## CDNF Uncharacterized protein, Sus scrofa [A0A287B8I3]

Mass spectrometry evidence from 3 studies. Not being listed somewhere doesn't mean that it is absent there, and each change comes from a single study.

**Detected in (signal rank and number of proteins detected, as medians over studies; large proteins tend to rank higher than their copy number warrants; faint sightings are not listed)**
left ventricle — no. 1400 of 5000 (1 study)
right ventricle — no. 1500 of 5000 (1 study)
left atrium — no. 1900 of 5200 (1 study)
endometrium — no. 1900 of 5100 (1 study)
right atrium — no. 2000 of 5200 (1 study)
stomach pylorus — no. 1600 of 3000 (1 study)
jejunum — no. 1900 of 3500 (1 study)
distal colon — no. 2000 of 3200 (1 study)